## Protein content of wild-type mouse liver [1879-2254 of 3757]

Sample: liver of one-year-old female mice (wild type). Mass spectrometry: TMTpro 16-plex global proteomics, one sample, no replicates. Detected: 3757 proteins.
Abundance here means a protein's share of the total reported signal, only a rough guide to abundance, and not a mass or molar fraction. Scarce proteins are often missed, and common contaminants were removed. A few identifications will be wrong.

rank	gene	accession	description	amount (ppm)
1879	Farp1	F8VPU2	FERM, ARHGEF and pleckstrin domain-containing protein 1	46
1880	Hectd1	Q69ZR2	E3 ubiquitin-protein ligase HECTD1	46
1881	Mta2	Q9R190	Metastasis-associated protein MTA2	46
1882	Mydgf	Q9CPT4	Myeloid-derived growth factor	46
1883	Sf3a3	Q9D554	Splicing factor 3A subunit 3	46
1884	Ptpn23	Q6PB44	Tyrosine-protein phosphatase non-receptor type 23	46
1885	Epn1	Q80VP1	Epsin-1	46
1886	Cdc5l	Q6A068	Cell division cycle 5-like protein	46
1887	Akr1e2	Q9DCT1	1,5-anhydro-D-fructose reductase	46
1888	Aoc3	O70423	Amine oxidase [copper-containing] 3	46
1889	Mtnd1	P03888	NADH-ubiquinone oxidoreductase chain 1	46
1890	Cyp2c23	E9Q5K4	Cytochrome P450 2C44	45
1891	Slk	O54988	STE20-like serine/threonine-protein kinase	45
1892	Ccz1	Q8C1Y8	Vacuolar fusion protein CCZ1 homolog	45
1893	Sdr39u1	Q5M8N4	Epimerase family protein SDR39U1	45
1894	Mapre1	Q61166	Microtubule-associated protein RP/EB family member 1	45
1895	Armc10	Q9D0L7	Armadillo repeat-containing protein 10	45
1896	Surf4	Q64310	Surfeit locus protein 4	45
1897	Nlrx1	Q3TL44	NLR family member X1	45
1898	Relch	Q148V7	RAB11-binding protein RELCH	45
1899	Ppm1f	Q8CGA0	Protein phosphatase 1F	45
1900	Hmgn2	P09602	Non-histone chromosomal protein HMG-17	45
1901	Slc8a1	P70414	Sodium/calcium exchanger 1	45
1902	Twf2	Q9Z0P5	Twinfilin-2	45
1903	Tmco1	Q921L3	Calcium load-activated calcium channel	45
1904	Mmab	Q9D273	Corrinoid adenosyltransferase MMAB	45
1905	Psmd9	Q9CR00	26S proteasome non-ATPase regulatory subunit 9	44
1906	Adipoq	Q60994	Adiponectin	44
1907	Preb	Q9WUQ2	Guanine nucleotide-exchange factor SEC12	44
1908	Mfn1	Q811U4	Mitofusin-1	44
1909	Dcun1d1	Q9QZ73	DCN1-like protein 1	44
1910	Lancl2	Q9JJK2	LanC-like protein 2	44
1911	Ufc1	Q9CR09	Ubiquitin-fold modifier-conjugating enzyme 1	44
1912	Sh3glb2	Q8R3V5	Endophilin-B2	44
1913	Sh3gl1	Q62419	Endophilin-A2	44
1914	Ipo9	Q91YE6	Importin-9	44
1915	Mt-Cyb	P00158	Cytochrome b	44
1916	Oxnad1	Q8VE38	Oxidoreductase NAD-binding domain-containing protein 1	44
1917	Scrib	Q80U72	Protein scribble homolog	44
1918	Srsf5	O35326	Serine/arginine-rich splicing factor 5	44
1919	Ndufb3	Q9CQZ6	NADH dehydrogenase [ubiquinone] 1 beta subcomplex subunit 3	44
1920	Cdh1	P09803	Cadherin-1	44
1921	Ube4a	E9Q735	Ubiquitin conjugation factor E4 A	44
1922	Coa7	Q921H9	Cytochrome c oxidase assembly factor 7	44
1923	Luc7l3	Q5SUF2	Luc7-like protein 3	44
1924	Spryd4	Q91WK1	SPRY domain-containing protein 4	44
1925	Wasf2	Q8BH43	Actin-binding protein WASF2	44
1926	Ap3m1	Q9JKC8	AP-3 complex subunit mu-1	44
1927	Itgb3	O54890	Integrin beta-3	44
1928	Cgnl1	Q6AW69	Cingulin-like protein 1	44
1929	Setd3	Q91WC0	Actin-histidine N-methyltransferase	44
1930	Osbpl1a	Q91XL9	Oxysterol-binding protein-related protein 1	43
1931	Stx7	O70439	Syntaxin-7	43
1932	Usp19	Q3UJD6	Ubiquitin carboxyl-terminal hydrolase 19	43
1933	Myof	Q69ZN7	Myoferlin	43
1934	Nat2	P50295	Arylamine N-acetyltransferase 2	43
1935	Gfer	P56213	FAD-linked sulfhydryl oxidase ALR	43
1936	Lypla2	Q9WTL7	Acyl-protein thioesterase 2	43
1937	Tmx1	Q8VBT0	Thioredoxin-related transmembrane protein 1	43
1938	Pkn1	P70268	Serine/threonine-protein kinase N1	43
1939	Xpo7	Q9EPK7	Exportin-7	43
1940	Syne2	Q6ZWQ0	Nesprin-2	43
1941	Arhgap26	Q6ZQ82	Rho GTPase-activating protein 26	43
1942	Eif4e	P63073	Eukaryotic translation initiation factor 4E	43
1943	Dhcr24	Q8VCH6	Delta(24)-sterol reductase	43
1944	Ufd1	P70362	Ubiquitin recognition factor in ER-associated degradation protein 1	43
1945	Nop58	Q6DFW4	Nucleolar protein 58	43
1946	Lonp2	Q9DBN5	Lon protease homolog 2, peroxisomal	43
1947	Faf1	P54731	FAS-associated factor 1	43
1948	Madd	Q80U28	MAP kinase-activating death domain protein	43
1949	Scamp1	Q8K021	Secretory carrier-associated membrane protein 1	43
1950	Coa3	Q9D2R6	Cytochrome c oxidase assembly factor 3 homolog, mitochondrial	43
1951	Sgcg	P82348	Gamma-sarcoglycan	43
1952	Bub3	Q9WVA3	Mitotic checkpoint protein BUB3	43
1953	Dtd1	Q9DD18	D-aminoacyl-tRNA deacylase 1	43
1954	Ddx46	Q569Z5	Probable ATP-dependent RNA helicase DDX46	43
1955	Carhsp1	Q9CR86	Calcium-regulated heat stable protein 1	43
1956	Nup62	Q63850	Nuclear pore glycoprotein p62	43
1957	Niban2	Q8R1F1	Protein Niban 2	42
1958	Mocs1	Q5RKZ7	Molybdenum cofactor biosynthesis protein 1	42
1959	Rpa1	Q8VEE4	Replication protein A 70 kDa DNA-binding subunit	42
1960	Tuba8	Q9JJZ2	Tubulin alpha-8 chain	42
1961	Lrrc57	Q9D1G5	Leucine-rich repeat-containing protein 57	42
1962	Atxn2l	Q7TQH0	Ataxin-2-like protein	42
1963	Epb41l5	Q8BGS1	Band 4.1-like protein 5	42
1964	Fmnl1	Q9JL26	Formin-like protein 1	42
1965	Col4a1	P02463	Collagen alpha-1(IV) chain	42
1966	Usp24	B1AY13	Ubiquitin carboxyl-terminal hydrolase 24	42
1967	Tom1	O88746	Target of Myb1 membrane trafficking protein	42
1968	Pnliprp1	Q5BKQ4	Inactive pancreatic lipase-related protein 1	42
1969	Fam98a	Q3TJZ6	Protein FAM98A	42
1970	Hectd3	Q3U487	E3 ubiquitin-protein ligase HECTD3	42
1971	Ubac1	Q8VDI7	Ubiquitin-associated domain-containing protein 1	42
1972	Dazap1	Q9JII5	DAZ-associated protein 1	42
1973	Dnajb6	O54946	DnaJ homolog subfamily B member 6	42
1974	Ddx42	Q810A7	ATP-dependent RNA helicase DDX42	42
1975	Sfxn2	Q925N2	Sideroflexin-2	42
1976	Dhcr7	O88455	7-dehydrocholesterol reductase	42
1977	Sumo2	P61957	Small ubiquitin-related modifier 2	41
1978	Rabgap1	A2AWA9	Rab GTPase-activating protein 1	41
1979	Timm9	Q9WV98	Mitochondrial import inner membrane translocase subunit Tim9	41
1980	Plxna4	Q80UG2	Plexin-A4	41
1981	Itga2b	Q9QUM0	Integrin alpha-IIb	41
1982	Enpp1	P06802	Ectonucleotide pyrophosphatase/phosphodiesterase family member 1	41
1983	Cdk5	P49615	Cyclin-dependent kinase 5	41
1984	Alyref	O08583	THO complex subunit 4	41
1985	Naaa	Q9D7V9	N-acylethanolamine-hydrolyzing acid amidase	41
1986	Mpc1	P63030	Mitochondrial pyruvate carrier 1	41
1987	Ilvbl	Q8BU33	2-hydroxyacyl-CoA lyase 2	41
1988	Abcb1a	P21447	ATP-dependent translocase ABCB1	41
1989	Psmb10	O35955	Proteasome subunit beta type-10	41
1990	Nanp	Q9CPT3	N-acylneuraminate-9-phosphatase	41
1991	Slc16a7	O70451	Monocarboxylate transporter 2	41
1992	Hp	Q61646	Haptoglobin	41
1993	Emc2	Q9CRD2	ER membrane protein complex subunit 2	41
1994	Mboat7	Q8CHK3	Membrane-bound acylglycerophosphatidylinositol O-acyltransferase MBOAT7	41
1995	Ncbp2	Q9CQ49	Nuclear cap-binding protein subunit 2	41
1996	Arf4	P61750	ADP-ribosylation factor 4	41
1997	Prkab2	Q6PAM0	5'-AMP-activated protein kinase subunit beta-2	41
1998	Cab39l	Q9DB16	Calcium-binding protein 39-like	41
1999	Magohb	Q9CQL1	Protein mago nashi homolog 2	41
2000	Lin7a	Q8JZS0	Protein lin-7 homolog A	41
2001	Shank3	Q4ACU6	SH3 and multiple ankyrin repeat domains protein 3	41
2002	Mcu	Q3UMR5	Calcium uniporter protein, mitochondrial	41
2003	Dnajc8	Q6NZB0	DnaJ homolog subfamily C member 8	41
2004	Lpcat3	Q91V01	Lysophospholipid acyltransferase 5	40
2005	Zyx	Q62523	Zyxin	40
2006	Trappc2l	Q9JME7	Trafficking protein particle complex subunit 2-like protein	40
2007	Prom1	O54990	Prominin-1	40
2008	Pts	Q9R1Z7	6-pyruvoyl tetrahydrobiopterin synthase	40
2009	P33monox	Q9DBN4	Putative monooxygenase p33MONOX	40
2010	Fadd	Q61160	FAS-associated death domain protein	40
2011	Hcfc1	Q61191	Host cell factor 1	40
2012	Fam91a1	Q3UVG3	Protein FAM91A1	40
2013	Actr1b	Q8R5C5	Beta-centractin	40
2014	Rnf213	E9Q555	E3 ubiquitin-protein ligase RNF213	40
2015	Tor1aip1	Q921T2	Torsin-1A-interacting protein 1	40
2016	Snap23	O09044	Synaptosomal-associated protein 23	40
2017	Upb1	Q8VC97	Beta-ureidopropionase	40
2018	Adprs	Q8CG72	ADP-ribosylhydrolase ARH3	40
2019	Agk	Q9ESW4	Acylglycerol kinase, mitochondrial	40
2020	Cadm1	Q8R5M8	Cell adhesion molecule 1	40
2021	Epm2aip1	Q8VEH5	EPM2A-interacting protein 1	40
2022	Map2k6	P70236	Dual specificity mitogen-activated protein kinase kinase 6	40
2023	Lamtor3	O88653	Ragulator complex protein LAMTOR3	39
2024	Parp3	Q3ULW8	Protein mono-ADP-ribosyltransferase PARP3	39
2025	Ncstn	P57716	Nicastrin	39
2026	Dpm1	O70152	Dolichol-phosphate mannosyltransferase subunit 1	39
2027	Pafah2	Q8VDG7	Platelet-activating factor acetylhydrolase 2, cytoplasmic	39
2028	Emc8	O70378	ER membrane protein complex subunit 8	39
2029	Mrpl21	Q9D1N9	Large ribosomal subunit protein bL21m	39
2030	Guk1	Q64520	Guanylate kinase	39
2031	Stk24	Q99KH8	Serine/threonine-protein kinase 24	39
2032	Pfas	Q5SUR0	Phosphoribosylformylglycinamidine synthase	39
2033	Urod	P70697	Uroporphyrinogen decarboxylase	39
2034	Akt1	P31750	RAC-alpha serine/threonine-protein kinase	39
2035	Ufl1	Q8CCJ3	E3 UFM1-protein ligase 1	39
2036	Coq3	Q8BMS4	Ubiquinone biosynthesis O-methyltransferase, mitochondrial	39
2037	Lmcd1	Q8VEE1	LIM and cysteine-rich domains protein 1	39
2038	Vbp1	P61759	Prefoldin subunit 3	39
2039	Pfdn1	Q9CWM4	Prefoldin subunit 1	39
2040	Snx12	O70493	Sorting nexin-12	39
2041	Ubtf	P25976	Nucleolar transcription factor 1	39
2042	Fnta	Q61239	Protein farnesyltransferase/geranylgeranyltransferase type-1 subunit alpha	38
2043	Rbm8a	Q9CWZ3	RNA-binding protein 8A	38
2044	Sntb2	Q61235	Beta-2-syntrophin	38
2045	Hspa12b	Q9CZJ2	Heat shock 70 kDa protein 12B	38
2046	Rab5b	P61021	Ras-related protein Rab-5B	38
2047	Sec16a	E9QAT4	Protein transport protein Sec16A	38
2048	Csnk1d	Q9DC28	Casein kinase I isoform delta	38
2049	Ifi204	P0DOV2	Interferon-activable protein 204	38
2050	Msi2	Q920Q6	RNA-binding protein Musashi homolog 2	38
2051	Ceacam1	P31809	Cell adhesion molecule CEACAM1	38
2052	Rap1a	P62835	Ras-related protein Rap-1A	38
2053	Rpe	Q8VEE0	Ribulose-phosphate 3-epimerase	38
2054	Fgf1	P61148	Fibroblast growth factor 1	38
2055	Clint1	Q99KN9	Clathrin interactor 1	38
2056	Smap	Q9R0P4	Small acidic protein	38
2057	Ccar2	Q8VDP4	Cell cycle and apoptosis regulator protein 2	38
2058	Vamp8	O70404	Vesicle-associated membrane protein 8	38
2059	Ubqln2	Q9QZM0	Ubiquilin-2	38
2060	Cops8	Q8VBV7	COP9 signalosome complex subunit 8	38
2061	Anp32b	Q9EST5	Acidic leucine-rich nuclear phosphoprotein 32 family member B	38
2062	Pcna	P17918	Proliferating cell nuclear antigen	38
2063	Larp1	Q6ZQ58	La-related protein 1	38
2064	Nudt16	Q6P3D0	U8 snoRNA-decapping enzyme	38
2065	Ndufaf3	Q9JKL4	NADH dehydrogenase [ubiquinone] 1 alpha subcomplex assembly factor 3	37
2066	Fetub	Q9QXC1	Fetuin-B	37
2067	Gfus	P23591	GDP-L-fucose synthase	37
2068	Ilkap	Q8R0F6	Integrin-linked kinase-associated serine/threonine phosphatase 2C	37
2069	Ambp	Q07456	Protein AMBP	37
2070	Dhrs7	Q9CXR1	Dehydrogenase/reductase SDR family member 7	37
2071	Agap1	Q8BXK8	Arf-GAP with GTPase, ANK repeat and PH domain-containing protein 1	37
2072	Cd5l	Q9QWK4	CD5 antigen-like	37
2073	Stx12	Q9ER00	Syntaxin-12	37
2074	Taco1	Q8K0Z7	Translational activator of cytochrome c oxidase 1	37
2075	Rab3gap1	Q80UJ7	Rab3 GTPase-activating protein catalytic subunit	37
2076	Casp6	O08738	Caspase-6	37
2077	Hsd3b3	P26150	3 beta-hydroxysteroid dehydrogenase/Delta 5-->4-isomerase type 3	37
2078	Mrps26	Q80ZS3	Small ribosomal subunit protein mS26	37
2079	Ndrg3	Q9QYF9	Protein NDRG3	37
2080	Adam10	O35598	Disintegrin and metalloproteinase domain-containing protein 10	37
2081	Gmppa	Q922H4	Mannose-1-phosphate guanylyltransferase regulatory subunit alpha	37
2082	Plbd2	Q3TCN2	Putative phospholipase B-like 2	37
2083	Abcb6	Q9DC29	ATP-binding cassette sub-family B member 6	37
2084	Gnai3	Q9DC51	Guanine nucleotide-binding protein G(i) subunit alpha-3	37
2085	Colgalt1	Q8K297	Procollagen galactosyltransferase 1	37
2086	Tmem30a	Q8VEK0	Cell cycle control protein 50A	37
2087	Aprt	P08030	Adenine phosphoribosyltransferase	37
2088	Gpcpd1	Q8C0L9	Glycerophosphocholine phosphodiesterase GPCPD1	37
2089	Armt1	A6H630	Damage-control phosphatase ARMT1	37
2090	Ldlrap1	Q8C142	Low density lipoprotein receptor adapter protein 1	37
2091	Acot8	P58137	Acyl-coenzyme A thioesterase 8	37
2092	Ppp1r12b	Q8BG95	Protein phosphatase 1 regulatory subunit 12B	37
2093	Pfdn2	O70591	Prefoldin subunit 2	37
2094	Cdk5rap3	Q99LM2	CDK5 regulatory subunit-associated protein 3	36
2095	Ube2o	Q6ZPJ3	(E3-independent) E2 ubiquitin-conjugating enzyme UBE2O	36
2096	Trir	Q9D735	Telomerase RNA component interacting RNase	36
2097	Pabpn1	Q8CCS6	Polyadenylate-binding protein 2	36
2098	Ggct	Q9D7X8	Gamma-glutamylcyclotransferase	36
2099	Nudt21	Q9CQF3	Cleavage and polyadenylation specificity factor subunit 5	36
2100	Hdgfl3	Q9JMG7	Hepatoma-derived growth factor-related protein 3	36
2101	Bola1	Q9D8S9	BolA-like protein 1	36
2102	Dad1	P61804	Dolichyl-diphosphooligosaccharide--protein glycosyltransferase subunit DAD1	36
2103	Sbf1	Q6ZPE2	Myotubularin-related protein 5	36
2104	Cops7a	Q9CZ04	COP9 signalosome complex subunit 7a	36
2105	Dynll1	P63168	Dynein light chain 1, cytoplasmic	36
2106	Itpr3	P70227	Inositol 1,4,5-trisphosphate-gated calcium channel ITPR3	36
2107	Srsf2	Q62093	Serine/arginine-rich splicing factor 2	36
2108	RtcA	Q9D7H3	RNA 3'-terminal phosphate cyclase	36
2109	Tefm	Q5SSK3	Transcription elongation factor, mitochondrial	36
2110	Paip1	Q8VE62	Polyadenylate-binding protein-interacting protein 1	36
2111	Nhlrc2	Q8BZW8	NHL repeat-containing protein 2	36
2112	Snrpg	P62309	Small nuclear ribonucleoprotein G	36
2113	Mrrf	Q9D6S7	Ribosome-recycling factor, mitochondrial	36
2114	Fbln1	Q08879	Fibulin-1	36
2115	Rnmt	Q9D0L8	mRNA cap guanine-N(7) methyltransferase	36
2116	Dcakd	Q8BHC4	Dephospho-CoA kinase domain-containing protein	36
2117	Mycbp2	Q7TPH6	E3 ubiquitin-protein ligase MYCBP2	36
2118	Apba1	B2RUJ5	Amyloid-beta A4 precursor protein-binding family A member 1	36
2119	Vnn1	Q9Z0K8	Pantetheinase	36
2120	Tsnax	Q9QZE7	Translin-associated protein X	35
2121	Mien1	Q9CQ86	Migration and invasion enhancer 1	35
2122	Tbc1d24	Q3UUG6	TBC1 domain family member 24	35
2123	Mxra7	Q9CZH7	Matrix-remodeling-associated protein 7	35
2124	Abcf2	Q99LE6	ATP-binding cassette sub-family F member 2	35
2125	Chd4	Q6PDQ2	Chromodomain-helicase-DNA-binding protein 4	35
2126	Nasp	Q99MD9	Nuclear autoantigenic sperm protein	35
2127	Fn3krp	Q8K274	Ketosamine-3-kinase	35
2128	Sf3a2	Q62203	Splicing factor 3A subunit 2	35
2129	Lama3	Q61789	Laminin subunit alpha-3	35
2130	Memo1	Q91VH6	Protein MEMO1	35
2131	Ube2i	P63280	SUMO-conjugating enzyme UBC9	35
2132	Tbc1d15	Q9CXF4	TBC1 domain family member 15	35
2133	Tmem109	Q3UBX0	Voltage-gated monoatomic cation channel TMEM109	35
2134	Sf3b6	P59708	Splicing factor 3B subunit 6	35
2135	Gnpnat1	Q9JK38	Glucosamine 6-phosphate N-acetyltransferase	35
2136	Nucks1	Q80XU3	Nuclear ubiquitous casein and cyclin-dependent kinase substrate 1	35
2137	Sec24a	Q3U2P1	Protein transport protein Sec24A	35
2138	Sntb1	Q99L88	Beta-1-syntrophin	35
2139	Aldh16a1	Q571I9	Aldehyde dehydrogenase family 16 member A1	35
2140	Hspb8	Q9JK92	Heat shock protein beta-8	35
2141	Slc30a9	Q5IRJ6	Proton-coupled zinc antiporter SLC30A9, mitochondrial	35
2142	Mrps22	Q9CXW2	Small ribosomal subunit protein mS22	35
2143	Mark3	Q03141	MAP/microtubule affinity-regulating kinase 3	35
2144	Fam98b	Q80VD1	Protein FAM98B	35
2145	Hnmt	Q91VF2	Histamine N-methyltransferase	35
2146	S100a13	P97352	Protein S100-A13	34
2147	Pnkd	Q69ZP3	Probable thioesterase PNKD	34
2148	Appl1	Q8K3H0	DCC-interacting protein 13-alpha	34
2149	Mon2	Q80TL7	Protein MON2 homolog	34
2150	Rp2	Q9EPK2	Protein XRP2	34
2151	Itgav	P43406	Integrin alpha-V	34
2152	Nedd8	P29595	Ubiquitin-like protein NEDD8	34
2153	Vps4b	P46467	Vacuolar protein sorting-associated protein 4B	34
2154	Nf1	Q04690	Neurofibromin	34
2155	Mmaa	Q8C7H1	Methylmalonic aciduria type A homolog, mitochondrial	34
2156	Wdr5	P61965	WD repeat-containing protein 5	34
2157	Lrrc47	Q505F5	Leucine-rich repeat-containing protein 47	34
2158	Surf1	P09925	Surfeit locus protein 1	34
2159	Snrpe	P62305	Small nuclear ribonucleoprotein E	34
2160	Fam234a	Q8C0Z1	Protein FAM234A	34
2161	Lss	Q8BLN5	Lanosterol synthase	34
2162	Itch	Q8C863	E3 ubiquitin-protein ligase Itchy	34
2163	Tpk1	Q9R0M5	Thiamine pyrophosphokinase 1	34
2164	Skic8	Q9ERF3	Superkiller complex protein 8	34
2165	Dnaja4	Q9JMC3	DnaJ homolog subfamily A member 4	34
2166	Ik	Q9Z1M8	Protein Red	34
2167	Cand2	Q6ZQ73	Cullin-associated NEDD8-dissociated protein 2	33
2168	Gfm2	Q8R2Q4	Ribosome-releasing factor 2, mitochondrial	33
2169	Casp8	O89110	Caspase-8	33
2170	Unc45a	Q99KD5	Protein unc-45 homolog A	33
2171	Trmt1l	A2RSY6	tRNA (guanine(27)-N(2))-dimethyltransferase	33
2172	Irf3	P70671	Interferon regulatory factor 3	33
2173	Sec61b	Q9CQS8	Protein transport protein Sec61 subunit beta	33
2174	Magt1	Q9CQY5	Dolichyl-diphosphooligosaccharide--protein glycosyltransferase subunit MAGT1	33
2175	Mtcl3	Q6NZL0	Microtubule cross-linking factor 3	33
2176	Acmsd	Q8R519	2-amino-3-carboxymuconate-6-semialdehyde decarboxylase	33
2177	Pex11a	Q9Z211	Peroxisomal membrane protein 11A	33
2178	Tbc1d17	Q8BYH7	TBC1 domain family member 17	33
2179	Camk1	Q91YS8	Calcium/calmodulin-dependent protein kinase type 1	33
2180	Myg1	Q9JK81	MYG1 exonuclease	33
2181	Pdp1	Q3UV70	[Pyruvate dehydrogenase [acetyl-transferring]]-phosphatase 1, mitochondrial	33
2182	Gapvd1	Q6PAR5	GTPase-activating protein and VPS9 domain-containing protein 1	33
2183	Mink1	Q9JM52	Misshapen-like kinase 1	33
2184	Ccdc47	Q9D024	PAT complex subunit CCDC47	33
2185	Clasp1	Q80TV8	CLIP-associating protein 1	33
2186	Cirbp	P60824	Cold-inducible RNA-binding protein	33
2187	Aarsd1	Q3THG9	Alanyl-tRNA editing protein Aarsd1	33
2188	Hs1bp3	Q3TC93	HCLS1-binding protein 3	33
2189	Mrps23	Q8VE22	Small ribosomal subunit protein mS23	33
2190	Rab12	P35283	Ras-related protein Rab-12	33
2191	Wdfy4	E9Q2M9	WD repeat- and FYVE domain-containing protein 4	33
2192	Dsg2	O55111	Desmoglein-2	32
2193	Gigyf2	Q6Y7W8	GRB10-interacting GYF protein 2	32
2194	Nup133	Q8R0G9	Nuclear pore complex protein Nup133	32
2195	Limch1	Q3UH68	LIM and calponin homology domains-containing protein 1	32
2196	Arvcf	P98203	Splicing regulator ARVCF	32
2197	Arpc5l	Q9D898	Actin-related protein 2/3 complex subunit 5-like protein	32
2198	Itih3	Q61704	Inter-alpha-trypsin inhibitor heavy chain H3	32
2199	Ssbp1	Q9CYR0	Single-stranded DNA-binding protein, mitochondrial	32
2200	Hao1	Q9WU19	2-Hydroxyacid oxidase 1	32
2201	Bclaf1	Q8K019	Bcl-2-associated transcription factor 1	32
2202	Tollip	Q9QZ06	Toll-interacting protein	32
2203	Ralbp1	Q62172	RalA-binding protein 1	32
2204	Ptk2	P34152	Focal adhesion kinase 1	32
2205	Acp5	Q05117	Tartrate-resistant acid phosphatase type 5	32
2206	Nubpl	Q9CWD8	Iron-sulfur cluster transfer protein NUBPL	32
2207	Mfn2	Q80U63	Mitofusin-2	32
2208	Enoph1	Q8BGB7	Enolase-phosphatase E1	32
2209	Wdr44	Q6NVE8	WD repeat-containing protein 44	32
2210	Fyco1	Q8VDC1	FYVE and coiled-coil domain-containing protein 1	32
2211	Stim2	P83093	Stromal interaction molecule 2	32
2212	Mlst8	Q9DCJ1	Target of rapamycin complex subunit LST8	32
2213	Inpp5a	Q7TNC9	Inositol polyphosphate-5-phosphatase A	32
2214	Ap4e1	Q80V94	AP-4 complex subunit epsilon-1	32
2215	Tsg101	Q61187	Tumor susceptibility gene 101 protein	32
2216	Ralb	Q9JIW9	Ras-related protein Ral-B	32
2217	Met	P16056	Hepatocyte growth factor receptor	32
2218	Ube3a	O08759	Ubiquitin-protein ligase E3A	32
2219	Cygb	Q9CX80	Cytoglobin	32
2220	Prp4k	Q61136	Serine/threonine-protein kinase PRP4 homolog	31
2221	Gga1	Q8R0H9	ADP-ribosylation factor-binding protein GGA1	31
2222	Camsap2	Q8C1B1	Calmodulin-regulated spectrin-associated protein 2	31
2223	Srrm2	Q8BTI8	Serine/arginine repetitive matrix protein 2	31
2224	Nsun2	Q1HFZ0	RNA cytosine C(5)-methyltransferase NSUN2	31
2225	Aven	Q9D9K3	Cell death regulator Aven	31
2226	Cldn3	Q9Z0G9	Claudin-3	31
2227	Tprkb	Q8QZZ7	EKC/KEOPS complex subunit Tprkb	31
2228	Pds5a	Q6A026	Sister chromatid cohesion protein PDS5 homolog A	31
2229	Rdh14	Q9ERI6	Retinol dehydrogenase 14	31
2230	Pip4p1	Q3TWL2	Type 1 phosphatidylinositol 4,5-bisphosphate 4-phosphatase	31
2231	Ngef	Q8CHT1	Ephexin-1	31
2232	Lrrc40	Q9CRC8	Leucine-rich repeat-containing protein 40	31
2233	Pld3	O35405	5'-3' exonuclease PLD3	31
2234	Pcyt1a	P49586	Choline-phosphate cytidylyltransferase A	31
2235	Zc3hav1	Q3UPF5	Zinc finger CCCH-type antiviral protein 1	31
2236	Sgcd	P82347	Delta-sarcoglycan	31
2237	Sf1	Q64213	Splicing factor 1	31
2238	Rufy1	Q8BIJ7	RUN and FYVE domain-containing protein 1	31
2239	Tbcd	Q8BYA0	Tubulin-specific chaperone D	31
2240	Serinc3	Q9QZI9	Serine incorporator 3	31
2241	Jchain	P01592	Immunoglobulin J chain	31
2242	Exoc2	Q9D4H1	Exocyst complex component 2	31
2243	Casp7	P97864	Caspase-7	31
2244	Prpsap1	Q9D0M1	Phosphoribosyl pyrophosphate synthase-associated protein 1	31
2245	Fkbp5	Q64378	Peptidyl-prolyl cis-trans isomerase FKBP5	31
2246	Akr1c18	Q8K023	Aldo-keto reductase family 1 member C18	31
2247	Ubqln1	Q8R317	Ubiquilin-1	31
2248	Hint3	Q9CPS6	Adenosine 5'-monophosphoramidase HINT3	30
2249	Banf1	O54962	Barrier-to-autointegration factor	30
2250	Cryzl1	Q921W4	Quinone oxidoreductase-like protein 1	30
2251	Fcgr2	P08101	Low affinity immunoglobulin gamma Fc region receptor II	30
2252	Plekho2	Q8K124	Pleckstrin homology domain-containing family O member 2	30
2253	Swap70	Q6A028	Switch-associated protein 70	30
2254	Rprd1b	Q9CSU0	Regulation of nuclear pre-mRNA domain-containing protein 1B	30